# RNA binding motif protein, X-linked-like-1 (Rbmxl1), Mus musculus (entries 1 to 198 of 396)

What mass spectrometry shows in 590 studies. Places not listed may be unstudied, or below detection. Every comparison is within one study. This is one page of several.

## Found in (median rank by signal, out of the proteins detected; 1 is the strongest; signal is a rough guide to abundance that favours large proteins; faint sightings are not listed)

induced regulatory T cells [#27 of 3800 (1 study)]
naive CD4+ T cells [#33 of 3800 (3 studies, 32 to 230)]
orthotopic ovarian tumor [#37 of 930 (1 study)]
hematopoietic stem cells [#92 of 4900 (2 studies, 53 to 130)]
activated CD4+ T cells [#90 of 4600 (2 studies, 83 to 97)]
spinal cord stem cell cultures [#100 of 4900 (1 study)]
inhibitory forebrain neurons [#140 of 3800 (1 study)]
mini-oocytes [#180 of 6000 (1 study)]
dentate gyrus granule cell layer [#150 of 3700 (1 study)]
GT1-7 cells [#170 of 4200 (1 study)]
posterior presomitic mesoderm [#240 of 7400 (1 study)]
marginal zone B cells [#190 of 4900 (1 study)]
splenic marginal zone B cells [#200 of 4900 (1 study)]
somites [#240 of 7500 (1 study)]
anterior presomitic mesoderm [#250 of 7500 (1 study)]
pancreatic epithelial cells [#220 of 5400 (1 study)]
ovary [#270 of 6900 (2 studies, 260 to 280)]
Pfa1 cells [#210 of 4100 (1 study)]
retina [#180 of 3000 (13 studies, middle half 130 to 530)]
lung adenocarcinoma cells [#250 of 5500 (1 study)]
LM3 cells [#250 of 5800 (1 study)]
neocortex [#240 of 5100 (1 study)]
IMG microglial cells [#300 of 7700 (2 studies, 260 to 340)]
lymph node T cells [#290 of 7000 (1 study)]
T cells [#250 of 5100 (4 studies, 140 to 280)]
E0771 cells [#270 of 6000 (1 study)]
neural retina [#280 of 6200 (2 studies, 110 to 450)]
cortical cultures [#190 of 2700 (2 studies, 140 to 250)]
lung neutrophils [#230 of 3800 (1 study)]
Y1 cells [#220 of 3400 (1 study)]
cortical GFP-negative cells [#240 of 3900 (2 studies, 210 to 280)]
activated splenocytes [#280 of 5000 (1 study)]
bone marrow monocytes [#250 of 4100 (1 study)]
LLC cells [#290 of 5500 (1 study)]
T-cell blasts [#260 of 4100 (1 study)]
MutuDC cells [#330 of 6400 (1 study)]
spinal cord neural stem cells [#300 of 5400 (1 study)]
natural killer cells [#280 of 4600 (1 study)]
cortical cultures (Mus musculus with Human alphaherpesvirus 1) [#270 of 4100 (1 study)]
CGR8 cells [#320 of 6000 (1 study)]
blood progenitor cells [#380 of 8300 (1 study)]
Hoxb8-FL cells [#220 of 2600 (1 study)]
small cell lung cancer cells [#330 of 5700 (1 study)]
head [#330 of 5800 (1 study)]
peritoneal exudate cells [#300 of 4700 (1 study)]
neural progenitor cells [#210 of 2400 (3 studies, 190 to 240)]
kidney medullary cells [#290 of 4200 (1 study)]
RAW264.7 cells [#310 of 4900 (3 studies, 180 to 460)]
preMegE bone marrow progenitors [#290 of 4200 (1 study)]
preCFU-E bone marrow progenitors [#300 of 4400 (1 study)]
naive CD8+ T cells [#310 of 4700 (2 studies, 180 to 450)]
cerebral microvessels [#230 of 2300 (1 study)]
tail tendon [#230 of 2300 (1 study)]
CD4+ T cells [#380 of 5900 (8 studies, middle half 280 to 560)]
bone marrow pro/pre-B cells [#320 of 4200 (1 study)]
mIMCD-3 cells [#360 of 5100 (2 studies, 300 to 420)]
microglia [#390 of 5800 (9 studies, middle half 220 to 1000)]
B16 cells [#400 of 5600 (1 study)]
tenocytes [#420 of 6200 (1 study)]
activated T cells [#260 of 2300 (1 study)]
sublingual gland [#340 of 3900 (1 study)]
blastocyst [#370 of 4400 (3 studies, 250 to 810)]
cone photoreceptors [#190 of 1100 (1 study)]
immortalized bone marrow-derived macrophages [#370 of 4400 (3 studies, 290 to 400)]
round spermatids [#470 of 7000 (1 study)]
NIH-3T3 cells [#380 of 4600 (8 studies, middle half 300 to 480)]
PMJ2-R cells [#110 of 370 (1 study)]
embryonic stem cells [#410 of 5000 (21 studies, middle half 270 to 600)]
CD8+ T cells [#460 of 6100 (14 studies, middle half 240 to 590)]
CLU177 cells [#380 of 4100 (1 study)]
bone marrow neutrophils [#370 of 3800 (2 studies, 290 to 460)]
lung tumor [#420 of 5000 (2 studies, 150 to 700)]
osteoclasts [#360 of 3400 (1 study)]
hippocampal CA pyramidal cell layer [#380 of 3800 (1 study)]
fibroblasts [#500 of 6400 (2 studies, 250 to 750)]
rod photoreceptors [#200 of 1100 (1 study)]
Hoxb8 progenitor cells [#430 of 4800 (1 study)]
pluripotent stem cells [#520 of 7000 (1 study)]
cytotoxic T cells [#510 of 6600 (5 studies, 130 to 2300)]
lung tumor-derived cells [#270 of 1800 (1 study)]
cortical neurons [#450 of 4900 (7 studies, 180 to 1200)]
cardiac endothelial cells [#300 of 2100 (1 study)]
Paneth cells [#450 of 4600 (1 study)]
AML cells [#500 of 5600 (1 study)]
proximal colon [#520 of 5900 (1 study)]
neural stem cells [#400 of 3600 (4 studies, 150 to 2700)]
hematopoietic progenitor cells [#570 of 6600 (1 study)]
alveolar type 2 cells [#430 of 3700 (1 study)]
splenic red pulp macrophages [#570 of 6400 (1 study)]
Paneth cells (Mus musculus with Salmonella enterica) [#480 of 4600 (1 study)]
distal colon [#560 of 6000 (1 study)]
peritoneal macrophages [#610 of 6800 (1 study)]
LSK hematopoietic stem and progenitor cells [#300 of 1500 (1 study)]
back skin [#470 of 3600 (1 study)]
Hepa 1-6 cells [#630 of 6100 (2 studies, 460 to 800)]
brainstem [#460 of 3300 (1 study)]
peritoneal mast cells [#560 of 4700 (1 study)]
forebrain [#570 of 4700 (2 studies, 260 to 880)]
pulmonary artery smooth muscle cells [#390 of 2200 (1 study)]
cortical thymic epithelial cells [#460 of 2900 (1 study)]
gastruloids [#600 of 5000 (1 study)]
colon (Mus musculus with Citrobacter rodentium) [#580 of 4700 (1 study)]
small intestine [#700 of 6900 (1 study)]
spermatogonia [#660 of 5900 (2 studies, 610 to 720)]
Ba/F3 cells [#610 of 4900 (3 studies, 480 to 690)]
gastric epithelial cells [#580 of 4400 (1 study)]
glomerular endothelial cells [#570 of 4000 (1 study)]
embryonic fibroblasts [#640 of 4800 (22 studies, middle half 460 to 1200)]
spleen B cells [#710 of 5900 (2 studies, 120 to 1300)]
BV-2 cells [#730 of 6200 (3 studies, 390 to 4100)]
cerebral cortex [#640 of 4300 (11 studies, middle half 470 to 1200)]
femur [#770 of 6200 (1 study)]
bone marrow [#500 of 2600 (4 studies, 310 to 1300)]
submandibular gland [#610 of 3900 (1 study)]
MC3T3 cells [#220 of 480 (1 study)]
cultured microglia [#820 of 7000 (1 study)]
spinal cord macrophages [#900 of 8400 (1 study)]
ileum [#590 of 3600 (2 studies, 570 to 620)]
mixed forebrain culture [#580 of 3300 (1 study)]
cortical neurons (Mus musculus with West Nile virus) [#700 of 4800 (1 study)]
mast cells [#820 of 6600 (1 study)]
Hoxb8-derived macrophages [#670 of 4300 (1 study)]
NCU10K cells [#610 of 3600 (1 study)]
colon epithelial cells [#700 of 4700 (3 studies, 540 to 1900)]
primary myoblasts [#740 of 5000 (2 studies, 170 to 1300)]
dorsal root ganglion macrophages [#450 of 1900 (1 study)]
cerebellum [#620 of 3500 (8 studies, middle half 490 to 700)]
hepatocytes [#610 of 3300 (3 studies, 400 to 950)]
blood myeloid cells [#830 of 6000 (1 study)]
immortalized macrophages [#760 of 4900 (1 study)]
hippocampus [#700 of 4100 (28 studies, middle half 600 to 1700)]
Th17 cells [#740 of 4600 (2 studies, 72 to 1400)]
mesangial cells [#640 of 3500 (1 study)]
B16-F10 cells [#940 of 7400 (1 study)]
MIN6 cells [#600 of 3000 (1 study)]
Pfa1 embryonic fibroblasts [#490 of 1900 (1 study)]
forearm bone [#900 of 6400 (1 study)]
muscle satellite cells [#590 of 2700 (1 study)]
pelvis [#890 of 6100 (1 study)]
striatum [#780 of 4500 (7 studies, 370 to 4200)]
cecum [#760 of 4200 (1 study)]
cortical projection neurons [#450 of 1400 (1 study)]
diaphragm [#940 of 6100 (1 study)]
Hoxb8-derived neutrophils [#750 of 3900 (1 study)]
spermatocytes [#1000 of 7000 (1 study)]
primary neurons [#360 of 900 (1 study)]
thymus [#1100 of 7800 (3 studies, 640 to 1400)]
RIL-175 cells [#540 of 1900 (1 study)]
forepaw [#740 of 3500 (1 study)]
periodontal ligament [#280 of 500 (1 study)]
spleen [#1000 of 6800 (10 studies, middle half 720 to 1400)]
testis [#1000 of 6600 (6 studies, 300 to 5900)]
bone marrow-derived dendritic cells [#740 of 3200 (1 study)]
podocytes [#780 of 3500 (1 study)]
AML12 cells [#800 of 3700 (1 study)]
pancreatic cancer cells [#1100 of 7100 (1 study)]
nucleus pulposus [#880 of 4300 (1 study)]
intestinal organoids [#910 of 4600 (3 studies, 280 to 1500)]
liver endothelial cells [#860 of 4100 (1 study)]
circle of Willis [#870 of 4000 (1 study)]
pancreatic cancer organoids [#990 of 5100 (1 study)]
bEnd.3 cells [#1000 of 5300 (2 studies, 390 to 1700)]
Neuro-2a cells [#1200 of 6900 (3 studies, 620 to 1400)]
lung [#1000 of 5000 (16 studies, middle half 760 to 2100)]
motor cortex [#660 of 2100 (1 study)]
bone marrow-derived macrophages [#870 of 3500 (10 studies, middle half 640 to 1500)]
reprogrammed hepatocytes [#910 of 3800 (1 study)]
lung fibroblasts [#1200 of 7100 (1 study)]
skin [#1100 of 5500 (2 studies, 660 to 1500)]
embryo [#1100 of 5400 (2 studies, 400 to 1800)]
hypothalamus [#940 of 3900 (5 studies, 830 to 1000)]
neuroblastoma tumor [#1400 of 8200 (2 studies, 280 to 2500)]
glomerulus [#980 of 4100 (4 studies, 480 to 2300)]
type II pneumocytes [#610 of 1600 (1 study)]
B cells [#1100 of 4700 (2 studies, 150 to 2000)]
colon [#910 of 3400 (11 studies, middle half 820 to 1100)]
oocytes [#930 of 3600 (3 studies, 760 to 1100)]
superior mesenteric artery [#770 of 2400 (1 study)]
cortex [#790 of 2500 (3 studies, 400 to 980)]
monocytic MDSCs [#680 of 1900 (1 study)]
prostate [#870 of 3100 (2 studies, 840 to 910)]
epididymal white adipose tissue [#1100 of 4600 (2 studies, 830 to 1300)]
Renca cells [#490 of 920 (1 study)]
leukemia stem cells [#1300 of 6100 (2 studies, 580 to 2000)]
morula [#1100 of 4300 (2 studies, 500 to 1700)]
bone marrow-derived macrophages (Mus musculus with Mycobacterium avium) [#780 of 2100 (1 study)]
spinal cord [#960 of 3300 (3 studies, 240 to 2700)]
brain [#1200 of 5400 (31 studies, middle half 890 to 2100)]
right atrium [#1300 of 5500 (2 studies, 1100 to 1400)]
visceral adipose tissue [#1400 of 6300 (2 studies, 1300 to 1500)]
Th2 cells [#1500 of 7200 (2 studies, 320 to 2600)]
olfactory bulb [#1100 of 3600 (1 study)]
intestine [#1600 of 7600 (3 studies, 810 to 3000)]
left atrium [#1300 of 5300 (2 studies, 1200 to 1500)]
liver [#1200 of 4300 (51 studies, middle half 960 to 1600)]
astrocytes [#1500 of 6800 (2 studies, 370 to 2700)]
activated B cells [#1600 of 7800 (2 studies, 500 to 2800)]
preosteoclasts [#1400 of 5600 (1 study)]